**peptidylprolyl isomerase A (cyclophilin A) (si:ch1073-55a19.2) in Danio rerio**

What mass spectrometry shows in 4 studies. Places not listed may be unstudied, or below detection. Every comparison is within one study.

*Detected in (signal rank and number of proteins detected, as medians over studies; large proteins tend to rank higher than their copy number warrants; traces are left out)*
- embryo — #1500 of 7700 (1 study)
- larval trunk — #2700 of 5700 (1 study)
- liver — #2700 of 5200 (1 study)
- atrium — #2900 of 5300 (1 study)
- ventricle — #3300 of 5000 (1 study)